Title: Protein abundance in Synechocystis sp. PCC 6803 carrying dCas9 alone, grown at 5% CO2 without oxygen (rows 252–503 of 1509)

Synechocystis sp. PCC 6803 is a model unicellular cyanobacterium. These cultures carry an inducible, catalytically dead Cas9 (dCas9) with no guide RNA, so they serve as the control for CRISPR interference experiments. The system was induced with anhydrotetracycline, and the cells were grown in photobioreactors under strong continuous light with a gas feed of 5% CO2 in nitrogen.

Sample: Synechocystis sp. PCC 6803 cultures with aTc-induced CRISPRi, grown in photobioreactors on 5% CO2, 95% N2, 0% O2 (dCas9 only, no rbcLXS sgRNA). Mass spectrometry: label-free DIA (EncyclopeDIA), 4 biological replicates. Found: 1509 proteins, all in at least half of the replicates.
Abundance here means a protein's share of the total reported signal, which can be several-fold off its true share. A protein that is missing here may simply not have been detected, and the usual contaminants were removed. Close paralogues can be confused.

rank,gene_name,accession,description,amount (%)
252,sigA,P74565,RNA polymerase sigma factor SigA,0.053
253,dapF,P74667,Diaminopimelate epimerase,0.052
254,slr1600,P72985,Slr1600 protein,0.051
255,cpcS2,P73092,Chromophore lyase CpcS/CpeS 2,0.051
256,ssl0352,P74795,Ssl0352 protein,0.051
257,cphA,P73833,Cyanophycin synthetase,0.05
258,hisD,P73058,Histidinol dehydrogenase,0.05
259,rpmB,P72851,Large ribosomal subunit protein bL28,0.05
260,ddl,P73632,D-alanine--D-alanine ligase,0.049
261,clpC,Q55662,ATP-dependent Clp protease regulatory subunit,0.049
262,phaB,P73826,Acetoacetyl-CoA reductase,0.049
263,rplV,P73315,Large ribosomal subunit protein uL22,0.049
264,malQ,P72785,4-alpha-glucanotransferase,0.048
265,gabD,Q55585,Probable succinate-semialdehyde dehydrogenase [NADP(+)],0.048
266,slr0729,P72673,Thylakoid-associated protein slr0729,0.047
267,slr1841,P73409,Slr1841 protein,0.046
268,pyrG,P74208,CTP synthase,0.046
269,sll1188,P72845,Sll1188 protein,0.046
270,rpmA,P74267,Large ribosomal subunit protein bL27,0.046
271,sll8012,Q6ZE80,Uncharacterized protein,0.046
272,mtnP,P0DJF8,S-methyl-5'-thioadenosine phosphorylase,0.046
273,serA,P73821,D-3-phosphoglycerate dehydrogenase,0.045
274,thiC,Q55894,Phosphomethylpyrimidine synthase,0.045
275,slr0420,Q55747,Slr0420 protein,0.045
276,slr1322,P74002,Metalloprotease slr1322,0.045
277,purD,P74232,Phosphoribosylamine--glycine ligase,0.045
278,rplP,P73313,Large ribosomal subunit protein uL16,0.044
279,slr1900,P73328,Slr1900 protein,0.044
280,atpF2,P27183,ATP synthase subunit b',0.044
281,sll1307,P73596,Sll1307 protein,0.044
282,slr0455,P74694,Slr0455 protein,0.043
283,fcl,P72585,GDP-L-fucose synthase,0.043
284,lysS,P73443,Lysine--tRNA ligase,0.042
285,pdhB,P73405,Pyruvate dehydrogenase E1 beta subunit,0.042
286,ssr1528,P74769,Ssr1528 protein,0.042
287,fda,P74309,Fructose-bisphosphate aldolase class 1,0.042
288,lig,P73196,DNA ligase,0.042
289,trpS,P73655,Tryptophan--tRNA ligase,0.042
290,gatC,Q55450,Glutamyl-tRNA(Gln) amidotransferase subunit C,0.042
291,gcvH,P73560,Glycine cleavage system H protein,0.042
292,ggpS,P74258,Glucosylglycerol-phosphate synthase,0.042
293,sll1338,P74534,Sll1338 protein,0.041
294,sll0041,Q55445,Putative methyl-accepting chemotaxis protein sll0041,0.041
295,sll1837,P73107,Sll1837 protein,0.041
296,trpE,P20170,Anthranilate synthase component 1,0.041
297,infC,P72874,Translation initiation factor IF-3,0.041
298,rpsB,P74071,Small ribosomal subunit protein uS2,0.041
299,hoxF,P74024,Hydrogenase subunit,0.041
300,sll1771,P73626,Sll1771 protein,0.041
301,sll1358,P73510,Sll1358 protein,0.04
302,sll1380,P74162,Sll1380 protein,0.04
303,slr1619,P72897,Slr1619 protein,0.039
304,sll1911,P73253,Sll1911 protein,0.039
305,slr0841,Q55426,Slr0841 protein,0.039
306,rplT,P48957,Large ribosomal subunit protein bL20,0.039
307,proS,P73942,Proline--tRNA ligase,0.039
308,sll0422,P74383,Isoaspartyl peptidase/L-asparaginase,0.039
309,gcvP,P74416,Glycine dehydrogenase (decarboxylating),0.039
310,ureC,P73061,Urease subunit alpha,0.038
311,sll0051,Q55162,Sll0051 protein,0.038
312,rplJ,P23350,Large ribosomal subunit protein uL10,0.037
313,petB,Q57038,Cytochrome b6,0.037
314,slr1150,P73279,Slr1150 protein,0.037
315,sll5034,Q6ZEU6,Sll5034 protein,0.037
316,leuC,P54384,3-isopropylmalate dehydratase large subunit,0.037
317,sll1491,P74598,Uncharacterized WD repeat-containing protein sll1491,0.037
318,fbp,P74324,"Fructose-1,6-bisphosphatase class 1",0.037
319,rpsQ,P73311,Small ribosomal subunit protein uS17,0.037
320,psb27,P74367,Photosystem II lipoprotein Psb27,0.037
321,ureB,P74386,Urease subunit beta,0.037
322,argJ,P74122,Arginine biosynthesis bifunctional protein ArgJ,0.036
323,rpsL,P74230,Small ribosomal subunit protein uS12,0.036
324,cpcL,P74625,Photosystem I-associated linker protein CpcL,0.036
325,slr1034,P73145,Thylakoid-associated single-stranded DNA-binding protein slr1034,0.036
326,slr1205,P73355,Ferredoxin component,0.036
327,slr0013,Q55671,Slr0013 protein,0.035
328,ssr3122,P73055,Uncharacterized protein ssr3122,0.035
329,sll0873,P73562,Carboxyaminopropylagmatine decarboxylase,0.035
330,slr0483,Q55176,Slr0483 protein,0.035
331,sll0314,Q55648,Sll0314 protein,0.035
332,sll1891,P74109,Sll1891 protein,0.035
333,gpx2,P73824,Hydroperoxy fatty acid reductase Gpx2,0.034
334,ilvA,P73375,L-threonine dehydratase,0.034
335,slr0476,Q55171,Slr0476 protein,0.034
336,slr1513,P73954,Membrane-associated protein slr1513,0.034
337,slr1780,P72777,Ycf54-like protein,0.034
338,slr0782,Q55629,L-amino acid dehydrogenase,0.034
339,rpsU,P48949,Small ribosomal subunit protein bS21,0.033
340,speB1,P72703,N(1)-aminopropylagmatine ureohydrolase,0.033
341,ytfC,P73037,Peptidyl-prolyl cis-trans isomerase,0.033
342,glgX,P73608,Glycogen operon protein GlgX,0.033
343,ftrC,Q55389,"Ferredoxin-thioredoxin reductase, catalytic chain",0.033
344,tal,P72797,Transaldolase,0.033
345,proC,P74572,Pyrroline-5-carboxylate reductase,0.032
346,slr1576,P74609,Slr1576 protein,0.032
347,frmA,P73138,S-(hydroxymethyl)glutathione dehydrogenase,0.032
348,atpF,P27181,ATP synthase subunit b,0.031
349,slr0244,P72700,Slr0244 protein,0.031
350,rplX,P73309,Large ribosomal subunit protein uL24,0.031
351,slr1266,P74179,Slr1266 protein,0.031
352,ssl1918,P73031,Ssl1918 protein,0.031
353,rplU,P74266,Large ribosomal subunit protein bL21,0.031
354,ureA,P73796,Urease subunit gamma,0.031
355,sll1298,P73163,Putative carboxymethylenebutenolidase,0.031
356,dxr,Q55663,1-deoxy-D-xylulose 5-phosphate reductoisomerase,0.031
357,slr1944,P74506,Slr1944 protein,0.031
358,argH,P73257,Argininosuccinate lyase,0.031
359,slr0709,P52761,RutC family protein slr0709,0.031
360,ssl1972,P72925,UPF0367 protein ssl1972,0.031
361,slr1963,P74102,Orange carotenoid-binding protein,0.03
362,speA1,P74576,Biosynthetic arginine decarboxylase 1,0.03
363,phaA,P73825,Acetyl-CoA acetyltransferase,0.03
364,slr0962,P72852,Slr0962 protein,0.03
365,hisA,P74561,1-(5-phosphoribosyl)-5-[(5-phosphoribosylamino)methylideneamino] imidazole-4-carboxamide isomerase,0.029
366,slr0876,P73556,Slr0876 protein,0.029
367,cysM,P72662,cysteine synthase,0.029
368,sll0236,P73902,Sll0236 protein,0.029
369,hpcE,P73637,"5-oxo-1,2,5-tricarboxilic-3-penten acid decarboxilase/isomer",0.029
370,rre1,P72781,Response regulator Rre1,0.029
371,slr0001,Q55660,Slr0001 protein,0.029
372,bioU,Q55650,(S)-8-amino-7-oxononanoate synthase BioU,0.029
373,atpH,P27180,ATP synthase subunit delta,0.029
374,ftsH3,P72991,ATP-dependent zinc metalloprotease FtsH 3,0.029
375,lysA,Q55484,Diaminopimelate decarboxylase,0.028
376,glyQ,Q55716,Glycine--tRNA ligase alpha subunit,0.028
377,pdhA,P74490,Pyruvate dehydrogenase E1 component subunit alpha,0.028
378,slr0326,Q55533,Slr0326 protein,0.028
379,mom72,P72802,Mitochondrial outer membrane 72K protein,0.028
380,ycf48,P73069,Photosystem II assembly lipoprotein Ycf48,0.028
381,ispG,P73672,4-hydroxy-3-methylbut-2-en-1-yl diphosphate synthase (ferredoxin),0.028
382,slr0073,Q55788,Sensory transduction histidine kinase,0.028
383,dapA,Q55513,4-hydroxy-tetrahydrodipicolinate synthase,0.027
384,ribH,P73527,"6,7-dimethyl-8-ribityllumazine synthase",0.027
385,sll1305,P73598,Sll1305 protein,0.027
386,me,P72661,Malic enzyme,0.027
387,sll1680,P72779,peptide-methionine (R)-S-oxide reductase,0.027
388,sll1739,P73385,Sll1739 protein,0.027
389,slr1932,P74484,Slr1932 protein,0.027
390,ndhH,P27724,NAD(P)H-quinone oxidoreductase subunit H,0.027
391,slr1915,P73113,Slr1915 protein,0.026
392,ftsH2,Q55700,ATP-dependent zinc metalloprotease FtsH 2,0.026
393,slr0825,Q55413,Slr0825 protein,0.026
394,sll0830,Q55421,Elongation factor G-like protein,0.025
395,atpG,P17253,ATP synthase gamma chain,0.025
396,rfbD,P72586,"GDP-mannose 4,6-dehydratase",0.025
397,slr0280,P74396,Slr0280 protein,0.025
398,slr1506,P73946,Slr1506 protein,0.025
399,secA,Q55709,Protein translocase subunit SecA,0.025
400,slr1220,P73463,Slr1220 protein,0.025
401,clpR,P74466,Putative ATP-dependent Clp protease proteolytic subunit-like,0.025
402,sll0672,Q59999,Cation-transporting ATPase E1-E2 ATPase,0.024
403,slr0586,P74722,Slr0586 protein,0.024
404,slr0442,P74375,Slr0442 protein,0.024
405,sll1863,P74485,Sll1863 protein,0.024
406,natB,Q55387,Periplasmic binding protein of ABC transporter for natural amino acids,0.024
407,slr1970,P74113,Slr1970 protein,0.024
408,slr1409,P73594,WD repeat-containing protein slr1409,0.024
409,aroB,P73997,3-dehydroquinate synthase,0.024
410,sll1783,P73602,Uncharacterized protein sll1783,0.024
411,sll1775,P73619,Sll1775 protein,0.023
412,sll0828,Q55424,Putative amidase,0.023
413,purL,P72644,Phosphoribosylformylglycinamidine synthase subunit PurL,0.023
414,slr1161,P74236,Slr1161 protein,0.023
415,rpmE,P73292,Large ribosomal subunit protein bL31,0.023
416,ycf3,P74063,Photosystem I assembly protein Ycf3,0.022
417,trpB,Q59992,Tryptophan synthase beta chain,0.022
418,lpxA,Q55746,Acyl-[acyl-carrier-protein]--UDP-N-acetylglucosamine O-acyltransferase,0.022
419,slr1796,P72804,Thylakoid membrane protein slr1796,0.022
420,sll0274,P74392,Sll0274 protein,0.022
421,slr2144,P73681,Slr2144 protein,0.022
422,speA2,P72587,Biosynthetic arginine decarboxylase 2,0.022
423,ftsH4,P73437,ATP-dependent zinc metalloprotease FtsH 4,0.022
424,slr1859,P73609,Anti-sigma factor antagonist,0.021
425,accB,Q55120,Biotin carboxyl carrier protein of acetyl-CoA carboxylase,0.021
426,slr1540,P73424,UDP-glucose 4-epimerase,0.021
427,slr2005,P73222,Slr2005 protein,0.021
428,ssr2857,P73213,Ssr2857 protein,0.021
429,folE,Q55759,GTP cyclohydrolase 1,0.021
430,slr1940,P74500,Slr1940 protein,0.021
431,lysC,P74569,aspartate kinase,0.021
432,slr1263,P73803,Slr1263 protein,0.021
433,cefD,P73679,Isopenicillin N epimerase,0.021
434,chlI,P51634,Magnesium-chelatase subunit ChlI,0.021
435,gdh,P73684,Glucose dehydrogenase,0.021
436,slr1139,P73263,Thioredoxin-like protein slr1139,0.021
437,alaS,P74423,Alanine--tRNA ligase,0.021
438,dtd3,P73335,D-aminoacyl-tRNA deacylase,0.021
439,proA1,P54902,Gamma-glutamyl phosphate reductase 1,0.021
440,ssl2595,P73587,Ssl2595 protein,0.021
441,slr5088,Q6ZEP2,Slr5088 protein,0.021
442,glmS,P72720,Glutamine--fructose-6-phosphate aminotransferase [isomerizing],0.021
443,lytB,Q55763,Amidase enhancer,0.02
444,ssr3341,P74112,Ssr3341 protein,0.02
445,slr0605,P74752,Slr0605 protein,0.02
446,sll0781,Q55953,Sll0781 protein,0.02
447,sll1654,P72817,Universal stress protein Sll1654,0.02
448,fumC,Q55674,Fumarate hydratase class II,0.02
449,fabD,P73242,Malonyl CoA-acyl carrier protein transacylase,0.02
450,ssl2667,P74558,NifU protein,0.02
451,pdxJ,P72776,Pyridoxine 5'-phosphate synthase,0.02
452,sll0395,Q55734,"phosphoglycerate mutase (2,3-diphosphoglycerate-dependent)",0.02
453,sll0601,P55175,Deaminated glutathione amidase,0.02
454,slr1853,P73604,Slr1853 protein,0.02
455,slr1588,Q79EE5,Regulatory components of sensory transduction system,0.02
456,rpoZ,P74352,DNA-directed RNA polymerase subunit omega,0.02
457,slr1410,P73595,Uncharacterized WD repeat-containing protein slr1410,0.019
458,anmK,P74706,Anhydro-N-acetylmuramic acid kinase,0.019
459,ffh,P74214,Signal recognition particle protein,0.019
460,sll0854,P73746,Sll0854 protein,0.019
461,clpP2,Q59993,ATP-dependent Clp protease proteolytic subunit 2,0.019
462,topA,P73810,DNA topoisomerase 1,0.019
463,sll7085,Q6ZEB3,CRISPR type III-associated protein domain-containing protein,0.019
464,sll1106,P74720,Sll1106 protein,0.019
465,ssl3044,P74283,Hydrogenase component,0.019
466,cysC,P72940,Probable adenylyl-sulfate kinase,0.019
467,sll0623,P74577,Sll0623 protein,0.018
468,guaA,P49057,GMP synthase [glutamine-hydrolyzing],0.018
469,slr0848,Q55436,Slr0848 protein,0.018
470,cpcS1,P73747,Chromophore lyase CpcS/CpeS 1,0.018
471,ssl2781,P73945,Ssl2781 protein,0.018
472,sll1769,P73628,Thylakoid protein sll1769,0.018
473,slr0645,Q55727,Slr0645 protein,0.018
474,pgm,P74643,Phosphoglucomutase,0.018
475,purA,P73290,Adenylosuccinate synthetase,0.018
476,hhoA,P72780,Putative serine protease HhoA,0.018
477,glyS,Q55690,Glycine--tRNA ligase beta subunit,0.018
478,gpmB,P72649,Phosphoglycerate mutase,0.018
479,hoxH,P74018,Hydrogenase large subunit,0.018
480,gdhA,P54386,NADP-specific glutamate dehydrogenase,0.018
481,slr0581,Q55408,Slr0581 protein,0.018
482,psbY,P73676,Photosystem II reaction center protein Y,0.018
483,spoIID,P73193,Sporulation protein SpoIID,0.018
484,rfbC,P74488,"dTDP-4-dehydrorhamnose 3,5-epimerase",0.017
485,sll0588,Q55862,Sll0588 protein,0.017
486,slr1301,P72839,Slr1301 protein,0.017
487,ssb,Q55499,Single-stranded DNA-binding protein 1,0.017
488,dxs,P73067,1-deoxy-D-xylulose-5-phosphate synthase,0.017
489,sll0997,P73126,Probable thylakoid lumen protein sll0997,0.017
490,ssr1853,P72639,Ssr1853 protein,0.017
491,infA,P73301,Translation initiation factor IF-1,0.017
492,purF,Q55621,Amidophosphoribosyltransferase,0.017
493,murE,Q55469,"UDP-N-acetylmuramoyl-L-alanyl-D-glutamate--2,6-diaminopimelate ligase",0.017
494,sll1289,P73178,Sll1289 protein,0.017
495,slr0111,Q55887,Slr0111 protein,0.017
496,sepF,P73376,Cell division protein SepF,0.017
497,slr1772,P72765,Slr1772 protein,0.016
498,argB,P73326,Acetylglutamate kinase,0.016
499,acsF1,P72584,Magnesium-protoporphyrin IX monomethyl ester [oxidative] cyclase 1,0.016
500,sll0227,P72704,Probable peptidyl-prolyl cis-trans isomerase sll0227,0.016
501,slr1208,P73359,Short-chain alcohol dehydrogenase family,0.016
502,slr1260,P73800,Slr1260 protein,0.016
503,slr0058,Q55149,Slr0058 protein,0.016